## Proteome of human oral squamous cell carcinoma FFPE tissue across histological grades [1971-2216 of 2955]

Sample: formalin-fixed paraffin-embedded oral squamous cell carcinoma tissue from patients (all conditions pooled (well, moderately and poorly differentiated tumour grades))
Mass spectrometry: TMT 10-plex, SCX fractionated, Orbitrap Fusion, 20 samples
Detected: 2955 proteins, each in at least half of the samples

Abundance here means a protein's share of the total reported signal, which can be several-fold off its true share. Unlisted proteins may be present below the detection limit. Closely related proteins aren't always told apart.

1971. NP_057584.2#PBDC1#51260#protein PBDC1 isoform 1 (32306539) | 25 ppm, seen in 19 of 20
1972. NP_001278928.1#NCK1#4690#cytoplasmic protein NCK1 isoform 1 (635172876) | 25 ppm, seen in 15 of 20
1973. XP_016855147.1#LOC102724985#102724985#PREDICTED: pyridoxal-dependent decarboxylase domain-containing protein 1 isoform X1 (1034685671) | 25 ppm
1974. XP_006723200.1#PRPF31#26121#PREDICTED: U4/U6 small nuclear ribonucleoprotein Prp31 isoform X1 (578834261) | 25 ppm, seen in 15 of 20
1975. NP_031390.1#TMED3#23423#transmembrane emp24 domain-containing protein 3 isoform a precursor (6679189) | 25 ppm
1976. NP_055215.2#LYPD3#27076#ly6/PLAUR domain-containing protein 3 precursor (93004088) | 25 ppm
1977. NP_001290176.1#WDR61#80349#WD repeat-containing protein 61 isoform a (735997384) | 25 ppm, seen in 15 of 20
1978. NP_057377.3#BIN2#51411#bridging integrator 2 isoform 1 (586597885) | 25 ppm, seen in 15 of 20
1979. NP_001307847.1#CDK1#983#cyclin-dependent kinase 1 isoform 1 (1004170672) | 25 ppm
1980. NP_061332.2#BCAP29#55973#B-cell receptor-associated protein 29 isoform b (56549091) | 25 ppm
1981. XP_005268733.1#KRT80#144501#PREDICTED: keratin, type II cytoskeletal 80 isoform X1 (530399828) | 25 ppm
1982. NP_001096045.1#SNX18#112574#sorting nexin-18 isoform a (157057545) | 25 ppm, seen in 15 of 20
1983. NP_001315.1#CSTF1#1477#cleavage stimulation factor subunit 1 (4557491) | 25 ppm
1984. XP_011530603.1#CASP3#836#PREDICTED: caspase-3 isoform X1 (767932779) | 25 ppm
1985. NP_057269.1#HN1#51155#hematological and neurological expressed 1 protein isoform 1 (7705877) | 25 ppm
1986. NP_004028.3#AMPD2#271#AMP deaminase 2 isoform 1 (21264318) | 25 ppm
1987. XP_005261848.1#MICALL1#85377#PREDICTED: MICAL-like protein 1 isoform X4 (530420479) | 25 ppm, seen in 15 of 20
1988. NP_006283.1#TSG101#7251#tumor susceptibility gene 101 protein (5454140) | 25 ppm
1989. NP_683725.1#CYB5A#1528#cytochrome b5 isoform 1 (41281768) | 25 ppm, seen in 10 of 20
1990. NP_001258570.1#MTCH1#23787#mitochondrial carrier homolog 1 PSAP-LL (410442521) | 25 ppm
1991. XP_016866918.1#PRPF4B#8899#PREDICTED: serine/threonine-protein kinase PRP4 homolog isoform X1 (1034652093) | 25 ppm
1992. XP_016868249.1#BUD31#8896#PREDICTED: protein BUD31 homolog isoform X1 (1034657313) | 25 ppm
1993. NP_002481.2#NDUFA6#4700#NADH dehydrogenase [ubiquinone] 1 alpha subcomplex subunit 6 (51317370) | 25 ppm
1994. NP_057038.2#DERA#51071#deoxyribose-phosphate aldolase isoform 1 (116063554) | 25 ppm
1995. NP_071440.1#RRAGC#64121#ras-related GTP-binding protein C isoform 1 (11995472) | 25 ppm, seen in 15 of 20
1996. NP_005900.2#MAP1B#4131#microtubule-associated protein 1B isoform 1 (153945728) | 24 ppm, seen in 14 of 20
1997. NP_058431.2#CRK#1398#adapter molecule crk isoform a (41327712) | 24 ppm
1998. XP_016859650.1#POTEE#445582#PREDICTED: POTE ankyrin domain family member E isoform X4 (1034614133) | 24 ppm, seen in 15 of 20
1999. XP_011542543.1#ADCK3#56997#PREDICTED: atypical kinase ADCK3, mitochondrial isoform X1 (767912556) | 24 ppm
2000. NP_036227.1#AP3M1#26985#AP-3 complex subunit mu-1 isoform a (6912240) | 24 ppm, seen in 15 of 20
2001. NP_000928.1#POLR2A#5430#DNA-directed RNA polymerase II subunit RPB1 (4505939) | 24 ppm
2002. XP_011523721.1#AOC3#8639#PREDICTED: membrane primary amine oxidase isoform X1 (767996324) | 24 ppm
2003. NP_055464.1#SAFB2#9667#scaffold attachment factor B2 (7661936) | 24 ppm
2004. NP_115700.1#NTPCR#84284#cancer-related nucleoside-triphosphatase (14150100) | 24 ppm
2005. NP_001896.2#CTPS1#1503#CTP synthase 1 isoform a (148491070) | 24 ppm
2006. NP_001172110.1#PFDN6#10471#prefoldin subunit 6 (297747286) | 24 ppm
2007. NP_077718.3#NDUFS7#374291#NADH dehydrogenase [ubiquinone] iron-sulfur protein 7, mitochondrial (187281616) | 24 ppm
2008. XP_011533514.1#UCHL3#7347#PREDICTED: ubiquitin carboxyl-terminal hydrolase isozyme L3 isoform X1 (767978014) | 24 ppm
2009. XP_005245265.1#NDUFS2#4720#PREDICTED: NADH dehydrogenase [ubiquinone] iron-sulfur protein 2, mitochondrial isoform X1 (530364807) | 24 ppm, seen in 15 of 20
2010. XP_011508947.1#CREB1#1385#PREDICTED: cyclic AMP-responsive element-binding protein 1 isoform X1 (767916783) | 24 ppm
2011. NP_476429.2#KRT3#3850#keratin, type II cytoskeletal 3 (109148552) | 24 ppm
2012. NP_057479.2#HACD3#51495#very-long-chain (3R)-3-hydroxyacyl-CoA dehydratase 3 (117168248) | 24 ppm
2013. NP_006624.2#IQGAP2#10788#ras GTPase-activating-like protein IQGAP2 isoform 1 (116089337) | 24 ppm
2014. NP_996790.3#PRKAA1#5562#5'-AMP-activated protein kinase catalytic subunit alpha-1 isoform 2 (94557299) | 24 ppm
2015. NP_005198.1#CRKL#1399#crk-like protein (4885153) | 24 ppm, seen in 15 of 20
2016. NP_003815.1#FADD#8772#FAS-associated death domain protein (4505229) | 24 ppm
2017. XP_011536806.1#PPP1CC#5501#PREDICTED: serine/threonine-protein phosphatase PP1-gamma catalytic subunit isoform X1 (767974682) | 24 ppm, seen in 18 of 20
2018. NP_036524.1#PEF1#553115#peflin (6912582) | 24 ppm
2019. NP_000419.1#LTBP2#4053#latent-transforming growth factor beta-binding protein 2 precursor (4557733) | 23 ppm
2020. NP_001287894.1#CSRP2#1466#cysteine and glycine-rich protein 2 (665821267) | 23 ppm, seen in 19 of 20
2021. XP_006722643.1#TXNL1#9352#PREDICTED: thioredoxin-like protein 1 isoform X1 (578832785) | 23 ppm
2022. NP_004036.1#ATOX1#475#copper transport protein ATOX1 (4757804) | 23 ppm, seen in 19 of 20
2023. NP_036265.3#COPG2#26958#coatomer subunit gamma-2 isoform 1 (109134349) | 23 ppm
2024. NP_065134.1#NUP107#57122#nuclear pore complex protein Nup107 (9966881) | 23 ppm
2025. NP_004937.1#DOCK2#1794#dedicator of cytokinesis protein 2 (31377468) | 23 ppm
2026. NP_005848.2#ZMPSTE24#10269#CAAX prenyl protease 1 homolog (18379366) | 23 ppm, seen in 19 of 20
2027. NP_060167.2#ESRP1#54845#epithelial splicing regulatory protein 1 isoform 1 (56790297) | 23 ppm
2028. NP_003469.2#CUL5#8065#cullin-5 (40254446) | 23 ppm
2029. XP_011527867.1#LSS#4047#PREDICTED: lanosterol synthase isoform X1 (768020750) | 23 ppm, seen in 15 of 20
2030. NP_001304889.1#XRN2#22803#5'-3' exoribonuclease 2 isoform 1 (964750564) | 23 ppm
2031. NP_001273196.1#HMOX2#3163#heme oxygenase 2 isoform a (555943918) | 23 ppm, seen in 19 of 20
2032. NP_057124.3#TMED5#50999#transmembrane emp24 domain-containing protein 5 isoform 1 precursor (282165814) | 23 ppm
2033. NP_068747.1#SPCS3#60559#signal peptidase complex subunit 3 (11345462) | 23 ppm
2034. NP_000746.2#CRAT#1384#carnitine O-acetyltransferase isoform 1 precursor (21618331) | 23 ppm, seen in 15 of 20
2035. NP_003794.3#MYOM1#8736#myomesin-1 isoform a (140560919) | 23 ppm, seen in 19 of 20
2036. XP_016882419.1#MAP1S#55201#PREDICTED: microtubule-associated protein 1S isoform X1 (1034608385) | 23 ppm
2037. XP_005271379.1#NEXN#91624#PREDICTED: nexilin isoform X1 (530363577) | 23 ppm, seen in 15 of 20
2038. NP_006311.2#PGRMC2#10424#membrane-associated progesterone receptor component 2 (291621647) | 23 ppm
2039. NP_001280.3#CLIC2#1193#chloride intracellular channel protein 2 (66346733) | 23 ppm, seen in 10 of 20
2040. NP_003581.1#CUL3#8452#cullin-3 isoform 1 (4503165) | 23 ppm
2041. NP_002706.1#PPP2CA#5515#serine/threonine-protein phosphatase 2A catalytic subunit alpha isoform (4506017) | 23 ppm
2042. NP_036377.1#SNW1#22938#SNW domain-containing protein 1 isoform 2 (6912676) | 23 ppm
2043. XP_005267041.2#LAMA4#3910#PREDICTED: laminin subunit alpha-4 isoform X1 (578812747) | 23 ppm
2044. NP_005981.3#STK10#6793#serine/threonine-protein kinase 10 (126362971) | 22 ppm
2045. NP_001108225.1#ENG#2022#endoglin isoform 1 precursor (168693647) | 22 ppm, seen in 15 of 20
2046. NP_006294.2#AIMP2#7965#aminoacyl tRNA synthase complex-interacting multifunctional protein 2 (11125770) | 22 ppm, seen in 15 of 20
2047. NP_060347.2#SLC35F6#54978#solute carrier family 35 member F6 precursor (31542711) | 22 ppm
2048. NP_001277121.1#MYADM#91663#myeloid-associated differentiation marker (589269122) | 22 ppm, seen in 15 of 20
2049. NP_001278357.1#BAX#581#apoptosis regulator BAX isoform 1 (612149787) | 22 ppm
2050. NP_001061.2#TUBG1#7283#tubulin gamma-1 chain (31543831) | 22 ppm
2051. XP_016867006.1#AKAP12#9590#PREDICTED: A-kinase anchor protein 12 isoform X1 (1034652357) | 22 ppm, seen in 19 of 20
2052. NP_001002010.1#NT5C3A#51251#cytosolic 5'-nucleotidase 3A isoform 1 (70608082) | 22 ppm
2053. NP_003245.1#TIMP1#7076#metalloproteinase inhibitor 1 precursor (4507509) | 22 ppm
2054. NP_001766.2#CD38#952#ADP-ribosyl cyclase/cyclic ADP-ribose hydrolase 1 (38454326) | 22 ppm, seen in 15 of 20
2055. XP_011528435.1#GGT5#2687#PREDICTED: gamma-glutamyltransferase 5 isoform X1 (768024611) | 22 ppm, seen in 15 of 20
2056. NP_060941.2#ZC3H15#55854#zinc finger CCCH domain-containing protein 15 (118150660) | 22 ppm
2057. XP_011524077.1#PPP4R1#9989#PREDICTED: serine/threonine-protein phosphatase 4 regulatory subunit 1 isoform X1 (767997971) | 22 ppm
2058. NP_067653.3#C12orf10#60314#UPF0160 protein MYG1, mitochondrial precursor (145275185) | 22 ppm, seen in 15 of 20
2059. NP_001334.2#DAB2#1601#disabled homolog 2 isoform 1 (148491082) | 21 ppm
2060. NP_056390.2#GIGYF2#26058#PERQ amino acid-rich with GYF domain-containing protein 2 isoform b (42476299) | 21 ppm
2061. NP_003625.2#NIPSNAP1#8508#protein NipSnap homolog 1 isoform 1 (193211616) | 21 ppm
2062. NP_803173.1#STX12#23673#syntaxin-12 (28933465) | 21 ppm, seen in 15 of 20
2063. NP_001095.2#ACTN3#89#alpha-actinin-3 isoform 1 (585866354) | 21 ppm
2064. NP_006396.2#TM9SF1#10548#transmembrane 9 superfamily member 1 isoform a precursor (21361315) | 21 ppm, seen in 15 of 20
2065. XP_005257310.1#GRN#2896#PREDICTED: granulins isoform X1 (530411988) | 21 ppm
2066. NP_036246.1#CASP14#23581#caspase-14 precursor (6912286) | 21 ppm
2067. NP_003724.1#OASL#8638#2'-5'-oligoadenylate synthase-like protein isoform a (11321577) | 21 ppm
2068. XP_016873620.1#EPS8L2#64787#PREDICTED: epidermal growth factor receptor kinase substrate 8-like protein 2 isoform X1 (1034574942) | 21 ppm
2069. XP_006724531.1#DMD#1756#PREDICTED: dystrophin isoform X1 (578837829) | 21 ppm
2070. NP_001836.3#COL4A1#1282#collagen alpha-1(IV) chain isoform 1 preproprotein (734520330) | 21 ppm, seen in 15 of 20
2071. XP_011543028.1#TCIRG1#10312#PREDICTED: V-type proton ATPase 116 kDa subunit a isoform X1 (767967405) | 21 ppm, seen in 15 of 20
2072. NP_001293135.1#CSTF2#1478#cleavage stimulation factor subunit 2 isoform 1 (807201176) | 21 ppm, seen in 15 of 20
2073. XP_011533354.1#GTF2F2#2963#PREDICTED: general transcription factor IIF subunit 2 isoform X1 (767977611) | 21 ppm
2074. NP_002970.2#SCP2#6342#non-specific lipid-transfer protein isoform 1 precursor (19923233) | 21 ppm
2075. XP_011519653.1#EPB42#2038#PREDICTED: erythrocyte membrane protein band 4.2 isoform X1 (767983597) | 21 ppm
2076. XP_011534879.1#SYNE2#23224#PREDICTED: nesprin-2 isoform X1 (767980083) | 21 ppm, seen in 15 of 20
2077. NP_003271.1#TNNC1#7134#troponin C, slow skeletal and cardiac muscles (4507615) | 21 ppm, seen in 15 of 20
2078. XP_016880222.1#ANKFY1#51479#PREDICTED: rabankyrin-5 isoform X1 (1034600055) | 21 ppm, seen in 18 of 20
2079. NP_065143.2#ATP13A1#57130#manganese-transporting ATPase 13A1 (170016077) | 21 ppm
2080. NP_002067.1#GNS#2799#N-acetylglucosamine-6-sulfatase precursor (4504061) | 21 ppm
2081. NP_085056.2#CYB5B#80777#cytochrome b5 type B (83921614) | 21 ppm, seen in 18 of 20
2082. NP_005116.1#CCS#9973#copper chaperone for superoxide dismutase (4826665) | 21 ppm
2083. NP_068579.3#EXOC4#60412#exocyst complex component 4 isoform a (82546830) | 20 ppm
2084. XP_011536573.1#TMEM119#338773#PREDICTED: transmembrane protein 119 isoform X1 (767974054) | 20 ppm
2085. NP_055958.2#METAP1#23173#methionine aminopeptidase 1 (164420681) | 20 ppm, seen in 15 of 20
2086. NP_055827.1#TMEM41B#440026#transmembrane protein 41B isoform 1 (66392190) | 20 ppm, seen in 15 of 20
2087. 50428938 | 20 ppm, seen in 19 of 20
2088. NP_612457.1#ACYP2#98#acylphosphatase-2 isoform 3 (20149322) | 20 ppm, seen in 19 of 20
2089. NP_073568.2#NUCKS1#64710#nuclear ubiquitous casein and cyclin-dependent kinase substrate 1 (56118310) | 20 ppm
2090. XP_005265162.1#ITIH3#3699#PREDICTED: inter-alpha-trypsin inhibitor heavy chain H3 isoform X1 (530372398) | 20 ppm, seen in 14 of 20
2091. NP_733779.1#SKP1#6500#S-phase kinase-associated protein 1 isoform b (25777713) | 20 ppm
2092. XP_016857957.1#OBSCN#84033#PREDICTED: obscurin isoform X30 (1034562331) | 20 ppm
2093. NP_001242959.1#CD48#962#CD48 antigen isoform 2 precursor (365733590) | 20 ppm, seen in 15 of 20
2094. XP_011526156.1#BRD4#23476#PREDICTED: bromodomain-containing protein 4 isoform X1 (768001660) | 20 ppm
2095. NP_872353.2#TMED4#222068#transmembrane emp24 domain-containing protein 4 isoform 1 precursor (33457308) | 20 ppm
2096. XP_005257505.1#LUC7L3#51747#PREDICTED: luc7-like protein 3 isoform X1 (530412393) | 20 ppm, seen in 10 of 20
2097. NP_061899.2#TMCO1#54499#transmembrane and coiled-coil domain-containing protein 1 isoform a (371872752) | 20 ppm
2098. NP_055385.3#ARFGAP3#26286#ADP-ribosylation factor GTPase-activating protein 3 isoform 1 (214829673) | 20 ppm
2099. NP_067642.1#GNB4#59345#guanine nucleotide-binding protein subunit beta-4 (11055998) | 20 ppm
2100. NP_004273.1#BAG2#9532#BAG family molecular chaperone regulator 2 (4757834) | 20 ppm
2101. NP_002729.2#PRKCB#5579#protein kinase C beta type isoform 2 (20127450) | 20 ppm, seen in 10 of 20
2102. NP_001229862.1#SNX1#6642#sorting nexin-1 isoform d (339409190) | 20 ppm
2103. NP_061160.3#APOBR#55911#apolipoprotein B receptor (340138932) | 20 ppm
2104. NP_001258522.1#PPME1#51400#protein phosphatase methylesterase 1 isoform b (409971401) | 20 ppm, seen in 15 of 20
2105. NP_005185.2#CEBPB#1051#CCAAT/enhancer-binding protein beta isoform a (28872796) | 20 ppm, seen in 15 of 20
2106. XP_011524642.1#CEACAM8#1088#PREDICTED: carcinoembryonic antigen-related cell adhesion molecule 8 isoform X1 (768005942) | 20 ppm
2107. XP_005245844.1#EMC1#23065#PREDICTED: ER membrane protein complex subunit 1 isoform X1 (530360927) | 20 ppm, seen in 14 of 20
2108. XP_016872371.1#MCU#90550#PREDICTED: calcium uniporter protein, mitochondrial isoform X1 (1034570211) | 20 ppm
2109. NP_004459.2#FHL3#2275#four and a half LIM domains protein 3 isoform 1 (54112385) | 20 ppm, seen in 19 of 20
2110. NP_060309.2#LPCAT2#54947#lysophosphatidylcholine acyltransferase 2 (47086907) | 20 ppm, seen in 15 of 20
2111. NP_690866.1#TIPRL#261726#TIP41-like protein isoform 1 (23097250) | 20 ppm, seen in 15 of 20
2112. NP_000192.2#ICAM1#3383#intercellular adhesion molecule 1 precursor (167466198) | 19 ppm, seen in 15 of 20
2113. NP_036546.2#RAB3GAP2#25782#rab3 GTPase-activating protein non-catalytic subunit (19923790) | 19 ppm, seen in 19 of 20
2114. NP_057185.1#NIP7#51388#60S ribosome subunit biogenesis protein NIP7 homolog isoform 1 (7705437) | 19 ppm
2115. XP_016875545.1#PPFIBP1#8496#PREDICTED: liprin-beta-1 isoform X1 (1034581947) | 19 ppm
2116. NP_005524.2#IFI35#3430#interferon-induced 35 kDa protein (306922358) | 19 ppm
2117. NP_061882.2#TOLLIP#54472#toll-interacting protein isoform 1 (21361619) | 19 ppm, seen in 15 of 20
2118. NP_004580.1#SCO1#6341#protein SCO1 homolog, mitochondrial (4759068) | 19 ppm, seen in 15 of 20
2119. XP_016863950.1#BDH2#56898#PREDICTED: 3-hydroxybutyrate dehydrogenase type 2 isoform X1 (1034640691) | 19 ppm
2120. XP_016878167.1#CILP#8483#PREDICTED: cartilage intermediate layer protein 1 isoform X1 (1034592173) | 19 ppm
2121. NP_005617.2#SRSF4#6429#serine/arginine-rich splicing factor 4 (21361282) | 19 ppm
2122. NP_003240.1#THOP1#7064#thimet oligopeptidase (4507491) | 19 ppm, seen in 10 of 20
2123. NP_060707.2#CCAR1#55749#cell division cycle and apoptosis regulator protein 1 isoform a (46852388) | 19 ppm
2124. NP_689968.1#CNPY4#245812#protein canopy homolog 4 precursor (22749479) | 19 ppm
2125. XP_011524044.1#SEH1L#81929#PREDICTED: nucleoporin SEH1 isoform X1 (767997890) | 19 ppm, seen in 15 of 20
2126. XP_005265738.1#GRSF1#2926#PREDICTED: G-rich sequence factor 1 isoform X1 (530376963) | 19 ppm, seen in 15 of 20
2127. NP_001123551.1#MOV10#4343#putative helicase MOV-10 isoform 1 (194272168) | 19 ppm
2128. XP_016872004.1#MMS19#64210#PREDICTED: MMS19 nucleotide excision repair protein homolog isoform X1 (1034569143) | 19 ppm
2129. NP_004070.3#CTSS#1520#cathepsin S isoform 1 preproprotein (23110962) | 19 ppm
2130. NP_954673.1#TMEM189-UBE2V1#387522#TMEM189-UBE2V1 fusion protein (40806190) | 19 ppm
2131. XP_016867749.1#SERPINE1#5054#PREDICTED: plasminogen activator inhibitor 1 isoform X1 (1034655772) | 19 ppm, seen in 15 of 20
2132. NP_996925.1#ENSA#2029#alpha-endosulfine isoform 1 (46389550) | 19 ppm
2133. NP_064535.1#SAR1A#56681#GTP-binding protein SAR1a (9910542) | 19 ppm, seen in 15 of 20
2134. NP_003644.2#COPS3#8533#COP9 signalosome complex subunit 3 isoform 1 (23238222) | 19 ppm
2135. NP_036465.2#MYCBP#26292#C-Myc-binding protein (57242777) | 19 ppm, seen in 15 of 20
2136. XP_016884978.1#IGBP1#3476#PREDICTED: immunoglobulin-binding protein 1 isoform X1 (1034674215) | 19 ppm
2137. XP_006711236.1#BROX#148362#PREDICTED: BRO1 domain-containing protein BROX isoform X3 (578800564) | 19 ppm, seen in 15 of 20
2138. XP_016857013.1#FBLIM1#54751#PREDICTED: filamin-binding LIM protein 1 isoform X1 (1034559359) | 19 ppm, seen in 15 of 20
2139. NP_000471.1#AMPD3#272#AMP deaminase 3 isoform 1A (4502079) | 19 ppm, seen in 19 of 20
2140. NP_074036.1#CBFB#865#core-binding factor subunit beta isoform 1 (13124881) | 19 ppm, seen in 18 of 20
2141. NP_115683.3#C9orf64#84267#UPF0553 protein C9orf64 isoform 1 (110815802) | 18 ppm
2142. NP_003934.1#STBD1#8987#starch-binding domain-containing protein 1 (4503977) | 18 ppm
2143. NP_056146.1#NCSTN#23385#nicastrin isoform 1 precursor (24638433) | 18 ppm, seen in 15 of 20
2144. XP_016864496.1#SYNPO#11346#PREDICTED: synaptopodin isoform X1 (1034643474) | 18 ppm, seen in 15 of 20
2145. NP_055410.1#NT5C#30833#5'(3')-deoxyribonucleotidase, cytosolic type isoform 1 (7657033) | 18 ppm, seen in 10 of 20
2146. NP_001029345.2#ALDH1L2#160428#mitochondrial 10-formyltetrahydrofolate dehydrogenase precursor (238814322) | 18 ppm
2147. NP_057190.2#SCFD1#23256#sec1 family domain-containing protein 1 isoform a (33469966) | 18 ppm
2148. NP_001092281.1#SEPT8#23176#septin-8 isoform a (149363689) | 18 ppm
2149. XP_005262417.1#STAG2#10735#PREDICTED: cohesin subunit SA-2 isoform X1 (530422318) | 18 ppm, seen in 15 of 20
2150. NP_116258.2#NUDCD1#84955#nudC domain-containing protein 1 isoform 1 (189571677) | 18 ppm, seen in 15 of 20
2151. NP_057359.2#SELT#51714#selenoprotein T precursor (42789380) | 18 ppm
2152. XP_016877641.1#IVD#3712#PREDICTED: isovaleryl-CoA dehydrogenase, mitochondrial isoform X5 (1034590503) | 18 ppm
2153. XP_006712541.1#AGFG1#3267#PREDICTED: arf-GAP domain and FG repeat-containing protein 1 isoform X1 (578804211) | 18 ppm, seen in 19 of 20
2154. XP_011540793.1#CDK11B#984#PREDICTED: cyclin-dependent kinase 11B isoform X1 (767906900) | 18 ppm, seen in 15 of 20
2155. NP_060024.2#PARP14#54625#poly (154813199) | 18 ppm
2156. NP_064539.1#EMC7#56851#ER membrane protein complex subunit 7 precursor (9910346) | 18 ppm
2157. NP_002124.1#HMOX1#3162#heme oxygenase 1 (4504437) | 18 ppm, seen in 15 of 20
2158. NP_001310826.1#RMDN3#55177#regulator of microtubule dynamics protein 3 isoform 3 (1021589337) | 18 ppm
2159. NP_570115.1#GIMAP1#170575#GTPase IMAP family member 1 (18594498) | 18 ppm
2160. NP_068805.1#LAMTOR3#8649#ragulator complex protein LAMTOR3 isoform 1 (11496277) | 18 ppm, seen in 15 of 20
2161. NP_006058.1#EMC8#10328#ER membrane protein complex subunit 8 isoform 1 (5174615) | 18 ppm, seen in 15 of 20
2162. NP_757385.1#SYVN1#84447#E3 ubiquitin-protein ligase synoviolin isoform b precursor (27436927) | 18 ppm
2163. NP_057284.1#LSM8#51691#LSM8 homolog, U6 small nuclear RNA associated (7706425) | 18 ppm
2164. XP_005258776.1#LSM14A#26065#PREDICTED: protein LSM14 homolog A isoform X1 (530416134) | 18 ppm, seen in 15 of 20
2165. NP_036602.1#TNPO3#23534#transportin-3 isoform 1 (6912734) | 18 ppm, seen in 15 of 20
2166. NP_803182.1#MAGED2#10916#melanoma-associated antigen D2 (29171705) | 18 ppm
2167. NP_057368.3#CNOT1#23019#CCR4-NOT transcription complex subunit 1 isoform a (42716275) | 18 ppm
2168. XP_006724826.1#SASH3#54440#PREDICTED: SAM and SH3 domain-containing protein 3 isoform X1 (578838694) | 18 ppm, seen in 15 of 20
2169. NP_001186806.1#SERF2#10169#small EDRK-rich factor 2 isoform c (315468527) | 18 ppm
2170. XP_016860185.1#HS1BP3#64342#PREDICTED: HCLS1-binding protein 3 isoform X1 (1034615861) | 18 ppm, seen in 15 of 20
2171. NP_003468.2#PDHX#8050#pyruvate dehydrogenase protein X component, mitochondrial isoform 1 precursor (203098753) | 18 ppm, seen in 15 of 20
2172. NP_002346.1#M6PR#4074#cation-dependent mannose-6-phosphate receptor isoform 1 precursor (4505061) | 18 ppm, seen in 17 of 20
2173. NP_443094.3#RCSD1#92241#capZ-interacting protein isoform 1 (217035154) | 18 ppm, seen in 19 of 20
2174. NP_006825.1#RAB32#10981#ras-related protein Rab-32 (5803133) | 18 ppm
2175. NP_060531.2#PRPF38B#55119#pre-mRNA-splicing factor 38B (166235169) | 18 ppm
2176. NP_003933.1#RPS6KA4#8986#ribosomal protein S6 kinase alpha-4 isoform a (4506735) | 18 ppm
2177. NP_057134.1#MRPL11#65003#39S ribosomal protein L11, mitochondrial isoform a (7705618) | 18 ppm, seen in 15 of 20
2178. NP_612464.1#CTHRC1#115908#collagen triple helix repeat-containing protein 1 isoform 1 precursor (19923989) | 18 ppm, seen in 15 of 20
2179. NP_055422.1#UBXN4#23190#UBX domain-containing protein 4 (24307965) | 18 ppm
2180. NP_060496.2#PACS1#55690#phosphofurin acidic cluster sorting protein 1 (30089916) | 17 ppm
2181. XP_011543440.1#PPP6R3#55291#PREDICTED: serine/threonine-protein phosphatase 6 regulatory subunit 3 isoform X1 (767968439) | 17 ppm, seen in 15 of 20
2182. NP_004535.1#NDUFA10#4705#NADH dehydrogenase [ubiquinone] 1 alpha subcomplex subunit 10, mitochondrial isoform 1 precursor (4758768) | 17 ppm
2183. XP_005269109.1#RAB5B#5869#PREDICTED: ras-related protein Rab-5B isoform X1 (530400630) | 17 ppm
2184. NP_004995.1#NDUFB8#4714#NADH dehydrogenase [ubiquinone] 1 beta subcomplex subunit 8, mitochondrial isoform 1 precursor (4826854) | 17 ppm, seen in 15 of 20
2185. NP_079348.1#PTGES2#80142#prostaglandin E synthase 2 isoform 1 (13376617) | 17 ppm
2186. NP_775813.2#PLBD2#196463#putative phospholipase B-like 2 isoform 1 precursor (229093316) | 17 ppm
2187. XP_005270330.1#NOLC1#9221#PREDICTED: nucleolar and coiled-body phosphoprotein 1 isoform X1 (530394600) | 17 ppm, seen in 15 of 20
2188. NP_065147.1#DDX24#57062#ATP-dependent RNA helicase DDX24 (9966805) | 17 ppm, seen in 15 of 20
2189. NP_036347.1#MGEA5#10724#protein O-GlcNAcase isoform a (11024698) | 17 ppm, seen in 19 of 20
2190. XP_005260640.1#RAE1#8480#PREDICTED: mRNA export factor isoform X3 (530418462) | 17 ppm, seen in 15 of 20
2191. NP_002652.2#PLCG2#5336#1-phosphatidylinositol 4,5-bisphosphate phosphodiesterase gamma-2 (117320537) | 17 ppm
2192. NP_001224.1#CAV2#858#caveolin-2 isoform a (4557413) | 17 ppm
2193. NP_006256.1#RAD21#5885#double-strand-break repair protein rad21 homolog (5453994) | 17 ppm
2194. NP_001304310.1#HSPA4L#22824#heat shock 70 kDa protein 4L isoform 2 (959092920) | 17 ppm
2195. NP_001295093.1#GFM1#85476#elongation factor G, mitochondrial isoform 1 (815890950) | 17 ppm
2196. NP_036256.2#CHORDC1#26973#cysteine and histidine-rich domain-containing protein 1 isoform a (221316566) | 17 ppm
2197. NP_006409.3#OLFM4#10562#olfactomedin-4 precursor (32313593) | 17 ppm, seen in 15 of 20
2198. NP_056175.3#SKIV2L2#23517#superkiller viralicidic activity 2-like 2 (193211480) | 17 ppm, seen in 19 of 20
2199. XP_016855505.1#SRRM1#10250#PREDICTED: serine/arginine repetitive matrix protein 1 isoform X7 (1034554585) | 17 ppm
2200. NP_065120.2#RAB25#57111#ras-related protein Rab-25 precursor (116812567) | 17 ppm
2201. NP_001784.2#CDH3#1001#cadherin-3 isoform 1 preproprotein (14589891) | 17 ppm
2202. NP_004172.2#UCHL1#7345#ubiquitin carboxyl-terminal hydrolase isozyme L1 (21361091) | 17 ppm
2203. NP_001484.1#GDI1#2664#rab GDP dissociation inhibitor alpha (4503971) | 17 ppm, seen in 14 of 20
2204. NP_037377.1#VPS4A#27183#vacuolar protein sorting-associated protein 4A (7019569) | 17 ppm
2205. NP_002060.4#GNAI1#2770#guanine nucleotide-binding protein G(i) subunit alpha-1 isoform 1 (33946324) | 17 ppm
2206. NP_002416.1#MMP10#4319#stromelysin-2 preproprotein (4505205) | 17 ppm, seen in 19 of 20
2207. NP_001034702.1#IAH1#285148#isoamyl acetate-hydrolyzing esterase 1 homolog isoform a precursor (88853865) | 17 ppm
2208. NP_055956.1#GPD1L#23171#glycerol-3-phosphate dehydrogenase 1-like protein (24307999) | 17 ppm, seen in 19 of 20
2209. XP_016875938.1#PDS5B#23047#PREDICTED: sister chromatid cohesion protein PDS5 homolog B isoform X1 (1034584020) | 17 ppm
2210. NP_001273942.1#GLIPR2#152007#Golgi-associated plant pathogenesis-related protein 1 isoform e (558757349) | 17 ppm
2211. NP_060295.1#ADPRHL2#54936#poly(ADP-ribose) glycohydrolase ARH3 (8923417) | 17 ppm, seen in 15 of 20
2212. XP_011511782.1#STX18#53407#PREDICTED: syntaxin-18 isoform X1 (767929165) | 17 ppm, seen in 14 of 20
2213. NP_060739.2#ADI1#55256#1,2-dihydroxy-3-keto-5-methylthiopentene dioxygenase isoform 1 (171460928) | 16 ppm, seen in 19 of 20
2214. NP_005599.1#PTPRCAP#5790#protein tyrosine phosphatase receptor type C-associated protein precursor (5032005) | 16 ppm
2215. NP_001227.1#CBR3#874#carbonyl reductase (4502601) | 16 ppm, seen in 15 of 20
2216. NP_005031.1#PRCP#5547#lysosomal Pro-X carboxypeptidase isoform 1 preproprotein (4826940) | 16 ppm, seen in 15 of 20